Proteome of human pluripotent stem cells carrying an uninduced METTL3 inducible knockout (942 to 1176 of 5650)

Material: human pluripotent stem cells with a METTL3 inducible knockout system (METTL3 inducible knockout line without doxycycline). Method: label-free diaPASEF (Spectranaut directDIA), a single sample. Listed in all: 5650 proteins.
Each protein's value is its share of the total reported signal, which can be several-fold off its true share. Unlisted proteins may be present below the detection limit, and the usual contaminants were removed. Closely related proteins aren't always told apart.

| gene | name | abundance (%) |
| --- | --- | --- |
| LARP1 | La-related protein 1 | 0.024 |
| RCN2 | Reticulocalbin-2 | 0.024 |
| SUCLG1 | Succinate--CoA ligase [ADP/GDP-forming] subunit alpha, mitochondrial | 0.024 |
| SEC22B | Vesicle-trafficking protein SEC22b | 0.024 |
| PABPC4 | Polyadenylate-binding protein 4 | 0.024 |
| ARPC5L | Actin-related protein 2/3 complex subunit 5-like protein | 0.024 |
| EIF5B | Eukaryotic translation initiation factor 5B | 0.024 |
| ALDH9A1 | 4-trimethylaminobutyraldehyde dehydrogenase | 0.024 |
| MTREX | Exosome RNA helicase MTR4 | 0.024 |
| PSMB7 | Proteasome subunit beta type-7 | 0.024 |
| FTSJ3 | pre-rRNA 2'-O-ribose RNA methyltransferase FTSJ3 | 0.024 |
| XRN2 | 5'-3' exoribonuclease 2 | 0.024 |
| GATAD2A | Transcriptional repressor p66-alpha | 0.024 |
| DHCR7 | 7-dehydrocholesterol reductase | 0.024 |
| BTF3L4 | Transcription factor BTF3 homolog 4 | 0.024 |
| DHX29 | ATP-dependent RNA helicase DHX29 | 0.024 |
| EDC4 | Enhancer of mRNA-decapping protein 4 | 0.023 |
| RPA2 | Replication protein A 32 kDa subunit | 0.023 |
| SNRPB2 | U2 small nuclear ribonucleoprotein B'' | 0.023 |
| VAPA | Vesicle-associated membrane protein-associated protein A | 0.023 |
| DRG1 | Developmentally-regulated GTP-binding protein 1 | 0.023 |
| ZNF207 | BUB3-interacting and GLEBS motif-containing protein ZNF207 | 0.023 |
| HNRNPH2 | Heterogeneous nuclear ribonucleoprotein H2 | 0.023 |
| ARPC3 | Actin-related protein 2/3 complex subunit 3 | 0.023 |
| ARL8B | ADP-ribosylation factor-like protein 8B | 0.023 |
| PPP4C | Serine/threonine-protein phosphatase 4 catalytic subunit | 0.023 |
| PUS1 | Pseudouridylate synthase 1 homolog | 0.023 |
| FKBP2 | Peptidyl-prolyl cis-trans isomerase FKBP2 | 0.023 |
| ANXA4 | Annexin A4 | 0.023 |
| GLRX5 | Glutaredoxin-related protein 5, mitochondrial | 0.023 |
| PFKL | ATP-dependent 6-phosphofructokinase, liver type | 0.023 |
| ATP6V0D1 | V-type proton ATPase subunit d 1 | 0.023 |
| GAR1 | H/ACA ribonucleoprotein complex subunit 1 | 0.023 |
| FH | Fumarate hydratase, mitochondrial | 0.023 |
| SF3A2 | Splicing factor 3A subunit 2 | 0.023 |
| ATP1B3 | Sodium/potassium-transporting ATPase subunit beta-3 | 0.023 |
| BLMH | Bleomycin hydrolase | 0.023 |
| AP1B1 | AP-1 complex subunit beta-1 | 0.023 |
| GNB2 | Guanine nucleotide-binding protein G(I)/G(S)/G(T) subunit beta-2 | 0.023 |
| C11orf98 | Uncharacterized protein C11orf98 | 0.023 |
| EIF3M | Eukaryotic translation initiation factor 3 subunit M | 0.023 |
| PSPC1 | Paraspeckle component 1 | 0.023 |
| PGAM5 | Serine/threonine-protein phosphatase PGAM5, mitochondrial | 0.023 |
| CDC5L | Cell division cycle 5-like protein | 0.023 |
| ARL3 | ADP-ribosylation factor-like protein 3 | 0.023 |
| TRMT10C | tRNA methyltransferase 10 homolog C | 0.023 |
| GFPT1 | Glutamine--fructose-6-phosphate aminotransferase [isomerizing] 1 | 0.023 |
| DDX39A | ATP-dependent RNA helicase DDX39A | 0.023 |
| NIP7 | 60S ribosome subunit biogenesis protein NIP7 homolog | 0.023 |
| SMS | Spermine synthase | 0.023 |
| CTNNBL1 | Beta-catenin-like protein 1 | 0.023 |
| ANP32B | Acidic leucine-rich nuclear phosphoprotein 32 family member B | 0.022 |
| CELF1 | CUGBP Elav-like family member 1 | 0.022 |
| ARF6 | ADP-ribosylation factor 6 | 0.022 |
| LETM1 | Mitochondrial proton/calcium exchanger protein | 0.022 |
| GCN1 | Stalled ribosome sensor GCN1 | 0.022 |
| SAMHD1 | Deoxynucleoside triphosphate triphosphohydrolase SAMHD1 | 0.022 |
| CORO1C | Coronin-1C | 0.022 |
| WDR12 | Ribosome biogenesis protein WDR12 | 0.022 |
| PAFAH1B3 | Platelet-activating factor acetylhydrolase IB subunit alpha1 | 0.022 |
| PDCD6 | Programmed cell death protein 6 | 0.022 |
| UBTF | Nucleolar transcription factor 1 | 0.022 |
| TIMM23 | Mitochondrial import inner membrane translocase subunit Tim23 | 0.022 |
| TSFM | Elongation factor Ts, mitochondrial | 0.022 |
| MRTO4 | mRNA turnover protein 4 homolog | 0.022 |
| PRPF8 | Pre-mRNA-processing-splicing factor 8 | 0.022 |
| EIF4G2 | Eukaryotic translation initiation factor 4 gamma 2 | 0.022 |
| HDGFL2 | Hepatoma-derived growth factor-related protein 2 | 0.022 |
| UBE2G1 | Ubiquitin-conjugating enzyme E2 G1 | 0.022 |
| IQGAP1 | Ras GTPase-activating-like protein IQGAP1 | 0.022 |
| CHCHD3 | MICOS complex subunit MIC19 | 0.022 |
| NAPA | Alpha-soluble NSF attachment protein | 0.022 |
| ALDOC | Fructose-bisphosphate aldolase C | 0.022 |
| DDX27 | Probable ATP-dependent RNA helicase DDX27 | 0.022 |
| SEPTIN11 | Septin-11 | 0.022 |
| CAPN1 | Calpain-1 catalytic subunit | 0.022 |
| SMN1 | Survival motor neuron protein | 0.022 |
| EIF4EBP1 | Eukaryotic translation initiation factor 4E-binding protein 1 | 0.022 |
| NDUFA13 | NADH dehydrogenase [ubiquinone] 1 alpha subcomplex subunit 13 | 0.022 |
| UBE2M | NEDD8-conjugating enzyme Ubc12 | 0.022 |
| SOX2 | Transcription factor SOX-2 | 0.022 |
| CRKL | Crk-like protein | 0.022 |
| ADSL | Adenylosuccinate lyase | 0.022 |
| TBL3 | Transducin beta-like protein 3 | 0.022 |
| TLN1 | Talin-1 | 0.021 |
| DDX47 | Probable ATP-dependent RNA helicase DDX47 | 0.021 |
| ABCB8 | Mitochondrial potassium channel ATP-binding subunit | 0.021 |
| LSM7 | U6 snRNA-associated Sm-like protein LSm7 | 0.021 |
| ASS1 | Argininosuccinate synthase | 0.021 |
| TXNRD1 | Thioredoxin reductase 1, cytoplasmic | 0.021 |
| SCAF4 | SR-related and CTD-associated factor 4 | 0.021 |
| WDR77 | Methylosome protein WDR77 | 0.021 |
| TST | Thiosulfate sulfurtransferase | 0.021 |
| FXR1 | RNA-binding protein FXR1 | 0.021 |
| PITPNB | Phosphatidylinositol transfer protein beta isoform | 0.021 |
| ACTR1A | Alpha-centractin | 0.021 |
| PELP1 | Proline-, glutamic acid- and leucine-rich protein 1 | 0.021 |
| UGDH | UDP-glucose 6-dehydrogenase | 0.021 |
| HACD3 | Very-long-chain (3R)-3-hydroxyacyl-CoA dehydratase 3 | 0.021 |
| NTMT1 | N-terminal Xaa-Pro-Lys N-methyltransferase 1 | 0.021 |
| IST1 | IST1 homolog | 0.021 |
| SEC23A | Protein transport protein Sec23A | 0.021 |
| NUP98 | Nuclear pore complex protein Nup98-Nup96 | 0.021 |
| PDCD5 | Programmed cell death protein 5 | 0.021 |
| USP10 | Ubiquitin carboxyl-terminal hydrolase 10 | 0.021 |
| PSMD7 | 26S proteasome non-ATPase regulatory subunit 7 | 0.021 |
| RDH11 | Retinol dehydrogenase 11 | 0.021 |
| CTNNB1 | Catenin beta-1 | 0.021 |
| PAIP1 | Polyadenylate-binding protein-interacting protein 1 | 0.021 |
| EEF1E1 | Eukaryotic translation elongation factor 1 epsilon-1 | 0.021 |
| ATXN2L | Ataxin-2-like protein | 0.021 |
| WDR3 | WD repeat-containing protein 3 | 0.021 |
| ATP6V1A | V-type proton ATPase catalytic subunit A | 0.021 |
| LYPLA1 | Acyl-protein thioesterase 1 | 0.021 |
| ARPC5 | Actin-related protein 2/3 complex subunit 5 | 0.021 |
| NUP107 | Nuclear pore complex protein Nup107 | 0.021 |
| CASP3 | Caspase-3 | 0.021 |
| PSMD4 | 26S proteasome non-ATPase regulatory subunit 4 | 0.021 |
| SAMM50 | Sorting and assembly machinery component 50 homolog | 0.021 |
| SUGT1 | Protein SGT1 homolog | 0.021 |
| IDH3B | Isocitrate dehydrogenase [NAD] subunit beta, mitochondrial | 0.021 |
| LUC7L | Putative RNA-binding protein Luc7-like 1 | 0.021 |
| SMC3 | Structural maintenance of chromosomes protein 3 | 0.021 |
| SH3BGRL3 | SH3 domain-binding glutamic acid-rich-like protein 3 | 0.021 |
| EBNA1BP2 | Probable rRNA-processing protein EBP2 | 0.021 |
| MAP4 | Microtubule-associated protein 4 | 0.021 |
| POLR2E | DNA-directed RNA polymerases I, II, and III subunit RPABC1 | 0.02 |
| GLG1 | Golgi apparatus protein 1 | 0.02 |
| CYP51A1 | Lanosterol 14-alpha demethylase | 0.02 |
| BCLAF1 | Bcl-2-associated transcription factor 1 | 0.02 |
| PCYOX1 | Prenylcysteine oxidase 1 | 0.02 |
| PRMT5 | Protein arginine N-methyltransferase 5 | 0.02 |
| MTHFD1L | Monofunctional C1-tetrahydrofolate synthase, mitochondrial | 0.02 |
| ATP5PD | ATP synthase peripheral stalk subunit d, mitochondrial | 0.02 |
| DAD1 | Dolichyl-diphosphooligosaccharide--protein glycosyltransferase subunit DAD1 | 0.02 |
| HDGF | Hepatoma-derived growth factor | 0.02 |
| AP1G1 | AP-1 complex subunit gamma-1 | 0.02 |
| RBPMS | RNA-binding protein with multiple splicing | 0.02 |
| TACC3 | Transforming acidic coiled-coil-containing protein 3 | 0.02 |
| ABCF2 | ATP-binding cassette sub-family F member 2 | 0.02 |
| MRPL9 | Large ribosomal subunit protein bL9m | 0.02 |
| TIMM50 | Mitochondrial import inner membrane translocase subunit TIM50 | 0.02 |
| EIF3H | Eukaryotic translation initiation factor 3 subunit H | 0.02 |
| OGA | Protein O-GlcNAcase | 0.02 |
| SRRM1 | Serine/arginine repetitive matrix protein 1 | 0.02 |
| NOL11 | Nucleolar protein 11 | 0.02 |
| COPZ1 | Coatomer subunit zeta-1 | 0.02 |
| MRPS23 | Small ribosomal subunit protein mS23 | 0.02 |
| SDHB | Succinate dehydrogenase [ubiquinone] iron-sulfur subunit, mitochondrial | 0.02 |
| SEC11A | Signal peptidase complex catalytic subunit SEC11A | 0.02 |
| SF3B6 | Splicing factor 3B subunit 6 | 0.02 |
| PRPF6 | Pre-mRNA-processing factor 6 | 0.02 |
| SNRPC | U1 small nuclear ribonucleoprotein C | 0.02 |
| TRIM71 | E3 ubiquitin-protein ligase TRIM71 | 0.02 |
| FXR2 | RNA-binding protein FXR2 | 0.02 |
| UBAP2L | Ubiquitin-associated protein 2-like | 0.02 |
| PTRH2 | Peptidyl-tRNA hydrolase 2, mitochondrial | 0.02 |
| UFD1 | Ubiquitin recognition factor in ER-associated degradation protein 1 | 0.02 |
| HADHA | Trifunctional enzyme subunit alpha, mitochondrial | 0.02 |
| IMP3 | U3 small nucleolar ribonucleoprotein protein IMP3 | 0.02 |
| NHERF1 | Na(+)/H(+) exchange regulatory cofactor NHE-RF1 | 0.02 |
| NMT1 | Glycylpeptide N-tetradecanoyltransferase 1 | 0.02 |
| CLUH | Clustered mitochondria protein homolog | 0.02 |
| CCDC47 | PAT complex subunit CCDC47 | 0.02 |
| NUP62 | Nuclear pore glycoprotein p62 | 0.02 |
| GATD3 | Glutamine amidotransferase-like class 1 domain-containing protein 3, mitochondrial | 0.02 |
| NIF3L1 | NIF3-like protein 1 | 0.02 |
| RPF2 | Ribosome production factor 2 homolog | 0.02 |
| ERG28 | Ergosterol biosynthetic protein 28 homolog | 0.02 |
| BAZ1B | Tyrosine-protein kinase BAZ1B | 0.02 |
| CCDC124 | Coiled-coil domain-containing protein 124 | 0.02 |
| ACACA | Acetyl-CoA carboxylase 1 | 0.02 |
| PCK2 | Phosphoenolpyruvate carboxykinase [GTP], mitochondrial | 0.02 |
| YTHDF1 | YTH domain-containing family protein 1 | 0.02 |
| RAB14 | Ras-related protein Rab-14 | 0.02 |
| TMED5 | Transmembrane emp24 domain-containing protein 5 | 0.02 |
| UROD | Uroporphyrinogen decarboxylase | 0.02 |
| NUDCD2 | NudC domain-containing protein 2 | 0.02 |
| GEMIN4 | Gem-associated protein 4 | 0.019 |
| NDUFS1 | NADH-ubiquinone oxidoreductase 75 kDa subunit, mitochondrial | 0.019 |
| HINT1 | Adenosine 5'-monophosphoramidase HINT1 | 0.019 |
| DDX46 | Probable ATP-dependent RNA helicase DDX46 | 0.019 |
| LSM6 | U6 snRNA-associated Sm-like protein LSm6 | 0.019 |
| VPS35 | Vacuolar protein sorting-associated protein 35 | 0.019 |
| EMD | Emerin | 0.019 |
| ANXA3 | Annexin A3 | 0.019 |
| PPP5C | Serine/threonine-protein phosphatase 5 | 0.019 |
| ANXA7 | Annexin A7 | 0.019 |
| SEC63 | Translocation protein SEC63 homolog | 0.019 |
| IFITM3 | Interferon-induced transmembrane protein 3 | 0.019 |
| HAT1 | Histone acetyltransferase type B catalytic subunit | 0.019 |
| RBM12 | RNA-binding protein 12 | 0.019 |
| NUCB1 | Nucleobindin-1 | 0.019 |
| HEATR1 | HEAT repeat-containing protein 1 | 0.019 |
| CLPP | ATP-dependent Clp protease proteolytic subunit, mitochondrial | 0.019 |
| SLC7A5 | Large neutral amino acids transporter small subunit 1 | 0.019 |
| HMOX2 | Heme oxygenase 2 | 0.019 |
| STK24 | Serine/threonine-protein kinase 24 | 0.019 |
| NACC1 | Nucleus accumbens-associated protein 1 | 0.019 |
| PLIN3 | Perilipin-3 | 0.019 |
| IMMT | MICOS complex subunit MIC60 | 0.019 |
| HNRNPUL1 | Heterogeneous nuclear ribonucleoprotein U-like protein 1 | 0.019 |
| GNL3 | Guanine nucleotide-binding protein-like 3 | 0.019 |
| GSR | Glutathione reductase, mitochondrial | 0.019 |
| RAB5C | Ras-related protein Rab-5C | 0.019 |
| SPCS3 | Signal peptidase complex subunit 3 | 0.019 |
| PSMD6 | 26S proteasome non-ATPase regulatory subunit 6 | 0.019 |
| NOMO2 | BOS complex subunit NOMO2 | 0.019 |
| NEMF | Ribosome quality control complex subunit NEMF | 0.019 |
| MAD2L1 | Mitotic spindle assembly checkpoint protein MAD2A | 0.019 |
| ATP5MK | ATP synthase F(0) complex subunit k, mitochondrial | 0.019 |
| CSTF3 | Cleavage stimulation factor subunit 3 | 0.019 |
| MYG1 | MYG1 exonuclease | 0.019 |
| SYPL1 | Synaptophysin-like protein 1 | 0.019 |
| RAB18 | Ras-related protein Rab-18 | 0.019 |
| SON | Protein SON | 0.019 |
| SART3 | Spliceosome associated factor 3, U4/U6 recycling protein | 0.019 |
| RTRAF | RNA transcription, translation and transport factor protein | 0.019 |
| UBL5 | Ubiquitin-like protein 5 | 0.019 |
| LYPLA2 | Acyl-protein thioesterase 2 | 0.019 |
| TMEM33 | Transmembrane protein 33 | 0.019 |
| RBM25 | RNA-binding protein 25 | 0.019 |
| UTP20 | Small subunit processome component 20 homolog | 0.019 |
| VPS4B | Vacuolar protein sorting-associated protein 4B | 0.018 |
| ACO1 | Cytoplasmic aconitate hydratase | 0.018 |
| ATP6V1E1 | V-type proton ATPase subunit E 1 | 0.018 |
| ZNRD2 | Protein ZNRD2 | 0.018 |
| ZNF483 | Zinc finger protein 483 | 0.018 |
| STAG2 | Cohesin subunit SA-2 | 0.018 |
| COX7C | Cytochrome c oxidase subunit 7C, mitochondrial | 0.018 |
| DNAJB6 | DnaJ homolog subfamily B member 6 | 0.018 |
| XPO5 | Exportin-5 | 0.018 |
| POLR2L | DNA-directed RNA polymerases I, II, and III subunit RPABC5 | 0.018 |
| MRPL12 | Large ribosomal subunit protein bL12m | 0.018 |
| EIF3J | Eukaryotic translation initiation factor 3 subunit J | 0.018 |